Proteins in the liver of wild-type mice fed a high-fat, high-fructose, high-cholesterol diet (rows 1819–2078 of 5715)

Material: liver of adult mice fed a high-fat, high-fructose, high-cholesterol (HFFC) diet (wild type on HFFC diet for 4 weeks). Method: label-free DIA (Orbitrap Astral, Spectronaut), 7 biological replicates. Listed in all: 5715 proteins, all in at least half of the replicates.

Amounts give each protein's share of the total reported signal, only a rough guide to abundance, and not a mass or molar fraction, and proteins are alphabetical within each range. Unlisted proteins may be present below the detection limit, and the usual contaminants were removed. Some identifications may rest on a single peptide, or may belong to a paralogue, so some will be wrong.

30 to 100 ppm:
gene name	protein name
Aarsd1	Alanyl-tRNA editing protein Aarsd1
Abcb10	ATP-binding cassette sub-family B member 10, mitochondrial
Abcb8	Mitochondrial potassium channel ATP-binding subunit
Abcf3	ATP-binding cassette sub-family F member 3
Acacb	Acetyl-CoA carboxylase 2
Agt	Angiotensinogen
Akap1	A-kinase anchor protein 1, mitochondrial
Alas2	5-aminolevulinate synthase, erythroid-specific, mitochondrial
Ampd2	AMP deaminase 2
Ank1	Ankyrin-1
Anxa3	Annexin A3
Ap1s1	AP-1 complex subunit sigma-1A
Ap2s1	AP-2 complex subunit sigma
Apoh	Beta-2-glycoprotein 1
Arl1	ADP-ribosylation factor-like protein 1
Arl3	ADP-ribosylation factor-like protein 3
Arpp19	cAMP-regulated phosphoprotein 19
Aspscr1	Tether containing UBX domain for GLUT4
Bclaf1	Bcl-2-associated transcription factor 1
Bcs1l	Mitochondrial chaperone BCS1
Bola1	BolA-like protein 1
Bpgm	Bisphosphoglycerate mutase
C2cd2	C2 domain-containing protein 2
C5	Complement C5
Capn1	Calpain-1 catalytic subunit
Casp3	Caspase-3
Casp8	Caspase-8
Cavin2	Caveolae-associated protein 2
Ccdc124	Coiled-coil domain-containing protein 124
Ccz1	Vacuolar fusion protein CCZ1 homolog
Cdk5rap3	CDK5 regulatory subunit-associated protein 3
Ces1h	Carboxylic ester hydrolase
Cfap74	Cilia- and flagella-associated protein 74
Chd4	Chromodomain-helicase-DNA-binding protein 4
Chmp2a	Charged multivesicular body protein 2a
Ciapin1	Anamorsin
Clpb	Mitochondrial disaggregase
Cmpk2	UMP-CMP kinase 2, mitochondrial
Cnpy3	Protein canopy homolog 3
Copg2	Coatomer subunit gamma-2
Cops5	COP9 signalosome complex subunit 5
Coro7	Coronin-7
Cpped1	Serine/threonine-protein phosphatase CPPED1
Creld2	Protein disulfide isomerase Creld2
Crot	Peroxisomal carnitine O-octanoyltransferase
Cryl1	Lambda-crystallin homolog
Cryzl2	Quinone oxidoreductase-like protein 2
Cul2	Cullin-2
Cyp4b1	Cytochrome P450 4B1
Czib	CXXC motif containing zinc binding protein
Dap3	Small ribosomal subunit protein mS29
Ddx21	Nucleolar RNA helicase 2
Dek	Protein DEK
Dera	Deoxyribose-phosphate aldolase
Derl2	Derlin-2
Dhcr7	7-dehydrocholesterol reductase
Diaph1	Protein diaphanous homolog 1
Dmac1	Distal membrane-arm assembly complex protein 1
Dnajb12	DnaJ homolog subfamily B member 12
Dr1	Protein Dr1
Dtx3l	E3 ubiquitin-protein ligase DTX3L
Ebpl	Emopamil-binding protein-like
Ecpas	Proteasome adapter and scaffold protein ECM29
Eea1	Early endosome antigen 1
Efl1	Elongation factor-like GTPase 1
Eftud2	116 kDa U5 small nuclear ribonucleoprotein component
Emc3	ER membrane protein complex subunit 3
Eps15l1	Epidermal growth factor receptor substrate 15-like 1
Ergic3	Endoplasmic reticulum-Golgi intermediate compartment protein 3
Erh	Enhancer of rudimentary homolog
Ermp1	Endoplasmic reticulum metallopeptidase 1
Esrp2	Epithelial splicing regulatory protein 2
F10	Coagulation factor X
Faah	Fatty-acid amide hydrolase 1
Fdx1	Adrenodoxin, mitochondrial
Fermt2	Fermitin family homolog 2
Fetub	Fetuin-B
Fxr1	RNA-binding protein FXR1
Galt	Galactose-1-phosphate uridylyltransferase
Gimap4	GTPase IMAP family member 4
Gmppa	Mannose-1-phosphate guanylyltransferase regulatory subunit alpha
Gmppb	Mannose-1-phosphate guanylyltransferase catalytic subunit beta
Gnai2	Guanine nucleotide-binding protein G(i) subunit alpha-2
Gucy2g	Guanylate cyclase 2G
Hcls1	Hematopoietic lineage cell-specific protein
Hexb	Beta-hexosaminidase subunit beta
Hmbs	Porphobilinogen deaminase
Hmgcs1	Hydroxymethylglutaryl-CoA synthase, cytoplasmic
Hnrnpr	Heterogeneous nuclear ribonucleoprotein Q
Hp1bp3	Heterochromatin protein 1-binding protein 3
Hspa4l	Heat shock 70 kDa protein 4L
Ifitm2	Interferon-induced transmembrane protein 2
Igha	Immunoglobulin heavy constant alpha
Ighg1	Ig gamma-1 chain C region, membrane-bound form
Igtp	Immunity-related GTPase family M protein 3
Ilf2	Interleukin enhancer-binding factor 2
Ilk	Scaffold protein ILK
Irgm1	Immunity-related GTPase family M protein 1
Isca2	Iron-sulfur cluster assembly 2 homolog, mitochondrial
Iscu	Iron-sulfur cluster assembly enzyme ISCU
Itga1	Integrin alpha-1
Itm2b	Integral membrane protein 2B
Itpa	Inosine triphosphate pyrophosphatase
Jchain	Immunoglobulin J chain
Jup	Junction plakoglobin
Larp1b	La ribonucleoprotein 1B
Lclat1	Lysocardiolipin acyltransferase 1
Lmf1	Lipase maturation factor 1
Lrg1	Leucine-rich HEV glycoprotein
Lrrc47	Leucine-rich repeat-containing protein 47
Lrrfip2	Leucine-rich repeat flightless-interacting protein 2
Lsm6	U6 snRNA-associated Sm-like protein LSm6
Map2k2	Dual specificity mitogen-activated protein kinase kinase 2
Mapk1	Mitogen-activated protein kinase 1
Mapk14	Mitogen-activated protein kinase 14
Mapre3	Microtubule-associated protein RP/EB family member 3
Mcat	Malonyl-CoA-acyl carrier protein transacylase, mitochondrial
Mcts1	Malignant T-cell-amplified sequence 1
Mdp1	Magnesium-dependent phosphatase 1
Mesd	LRP chaperone MESD
Mfn2	Mitofusin-2
Mmaa	Methylmalonic aciduria type A homolog, mitochondrial
Mocs1	Molybdenum cofactor biosynthesis protein 1
Mpc2	Mitochondrial pyruvate carrier 2
Mrpl34	Large ribosomal subunit protein bL34m
Mrpl37	Large ribosomal subunit protein mL37
Mrpl45	Large ribosomal subunit protein mL45
Mrpl46	Large ribosomal subunit protein mL46
Mrpl58	Large ribosomal subunit protein mL62
Mrpl9	Large ribosomal subunit protein bL9m
Mrps16	Small ribosomal subunit protein bS16m
Mrps26	Small ribosomal subunit protein mS26
Mrps28	Small ribosomal subunit protein bS1m
Mrps34	Small ribosomal subunit protein mS34
Mrps6	Small ribosomal subunit protein bS6m
Mtmr1	Phosphatidylinositol-3-phosphate phosphatase MTMR1
Naa15	N-alpha-acetyltransferase 15, NatA auxiliary subunit
Nae1	NEDD8-activating enzyme E1 regulatory subunit
Naga	Alpha-N-acetylgalactosaminidase
Nagk	N-acetyl-D-glucosamine kinase
Napg	Gamma-soluble NSF attachment protein
Nasp	Nuclear autoantigenic sperm protein
Ndufaf4	NADH dehydrogenase [ubiquinone] 1 alpha subcomplex assembly factor 4
Ndufs5	NADH dehydrogenase [ubiquinone] iron-sulfur protein 5
Nedd4	E3 ubiquitin-protein ligase NEDD4
Nktr	NK-tumor recognition protein
Nono	Non-POU domain-containing octamer-binding protein
Npc2	NPC intracellular cholesterol transporter 2
Nptn	Neuroplastin
Nrdc	Nardilysin
Nudcd2	NudC domain-containing protein 2
Nudt5	ADP-sugar pyrophosphatase
Osbp	Oxysterol-binding protein 1
Otub1	Ubiquitin thioesterase OTUB1
Pabpn1	Polyadenylate-binding protein 2
Pacsin3	Protein kinase C and casein kinase II substrate protein 3
Paip1	Polyadenylate-binding protein-interacting protein 1
Pak2	Serine/threonine-protein kinase PAK 2
Palld	Palladin
Pam16	Mitochondrial import inner membrane translocase subunit TIM16
Pcdh1	Protocadherin 1
Pcmtd1	Protein-L-isoaspartate O-methyltransferase domain-containing protein 1
Pcyox1	Prenylcysteine oxidase 1
Pex11g	Peroxisomal membrane protein 11C
Pex19	Peroxisomal biogenesis factor 19
Pex3	Peroxisomal biogenesis factor 3
Pex39	Peroxisomal biogenesis factor 39
Pfdn2	Prefoldin subunit 2
Pfdn6	Prefoldin subunit 6
Pfkl	ATP-dependent 6-phosphofructokinase, liver type
Pgm2	Phosphopentomutase
Pgrmc2	Membrane-associated progesterone receptor component 2
Phf5a	PHD finger-like domain-containing protein 5A
Pigbos1	MCG1034862
Pitrm1	Presequence protease, mitochondrial
Pltp	Phospholipid transfer protein
Poldip2	Polymerase delta-interacting protein 2
Pon3	Serum paraoxonase/lactonase 3
Ppt1	Palmitoyl-protein thioesterase 1
Prcc	Papillary Renal Cell carcinoma (Translocation-associated)
Prg4	Proteoglycan 4
Proc	Vitamin K-dependent protein C
Prpf18	Pre-mRNA-splicing factor 18
Prpf3	U4/U6 small nuclear ribonucleoprotein Prp3
Prss3b	trypsin
Psmb10	Proteasome subunit beta type-10
Psme3	Proteasome activator complex subunit 3
Rab32	Ras-related protein Rab-32
Rab35	Ras-related protein Rab-35
Rab6a	Ras-related protein Rab-6A
Rab8a	Ras-related protein Rab-8A
Ranbp2	E3 SUMO-protein ligase RanBP2
Rangap1	Ran GTPase-activating protein 1
Rbbp4	Histone-binding protein RBBP4
Rbm39	RNA-binding protein 39
Rbmxl1	RNA binding motif protein, X-linked-like-1
Rbpms	RNA-binding protein with multiple splicing
Rex1bd	Required for excision 1-B domain-containing protein
Rhoa	Transforming protein RhoA
Rhot2	Mitochondrial Rho GTPase 2
Rpl36a	Large ribosomal subunit protein eL42
Rprd1b	Regulation of nuclear pre-mRNA domain-containing protein 1B
Ruvbl2	RuvB-like 2
Sel1l	Protein sel-1 homolog 1
Sf3a1	Splicing factor 3A subunit 1
Sf3b1	Splicing factor 3B subunit 1
Sfxn2	Sideroflexin-2
Sgk2	Serine/threonine-protein kinase Sgk2
Shtn1	Shootin-1
Skic8	Superkiller complex protein 8
Slc16a10	Monocarboxylate transporter 10
Slc25a45	Solute carrier family 25 member 45
Slc6a13	Sodium- and chloride-dependent GABA transporter 2
Slmap	Sarcolemmal membrane-associated protein
Snrpa	U1 small nuclear ribonucleoprotein A
Snx12	Sorting nexin-12
Snx6	Sorting nexin-6
Soat2	Sterol O-acyltransferase 2
Son	Protein SON
Spag9	C-Jun-amino-terminal kinase-interacting protein 4
Sra1	Steroid receptor RNA activator 1
Srp54	Signal recognition particle subunit SRP54
Srrm2	Serine/arginine repetitive matrix protein 2
Srsf2	Serine/arginine-rich splicing factor 2
Srsf5	Serine/arginine-rich splicing factor 5
Stat3	Signal transducer and activator of transcription 3
Stau1	Double-stranded RNA-binding protein Staufen homolog 1
Stim1	Stromal interaction molecule 1
Stx12	Syntaxin-12
Stx7	Syntaxin-7
Sult5a1	Sulfotransferase
Tapbp	Tapasin
Tbl2	Transducin beta-like protein 2
Tcea1	Transcription elongation factor A protein 1
Tex264	Testis-expressed protein 264 homolog
Thtpa	Thiamine-triphosphatase
Timm8a1	Mitochondrial import inner membrane translocase subunit Tim8 A
Tmem135	Transmembrane protein 135
Tmem167a	Protein kish-A
Tmem254	Transmembrane protein 254
Tmx4	Thioredoxin-related transmembrane protein 4
Tnks1bp1	182 kDa tankyrase-1-binding protein
Tnpo1	Transportin-1
Top1	DNA topoisomerase 1
Trim25	E3 ubiquitin/ISG15 ligase TRIM25
Ube2g1	Ubiquitin-conjugating enzyme E2 G1
Ube2i	SUMO-conjugating enzyme UBC9
Ubr4	E3 ubiquitin-protein ligase UBR4
Uchl3	Ubiquitin carboxyl-terminal hydrolase isozyme L3
Uchl5	Ubiquitin carboxyl-terminal hydrolase isozyme L5
Ufsp2	Ufm1-specific protease 2
Usp13	Ubiquitin carboxyl-terminal hydrolase 13
Usp47	Ubiquitin carboxyl-terminal hydrolase 47
Vps13c	Intermembrane lipid transfer protein VPS13C
Vps51	Vacuolar protein sorting-associated protein 51 homolog
Wars1	Tryptophan--tRNA ligase, cytoplasmic
Wasf2	Actin-binding protein WASF2
Xpo7	Exportin-7
Zg16	Zymogen granule membrane protein 16
Znf207	BUB3-interacting and GLEBS motif-containing protein ZNF207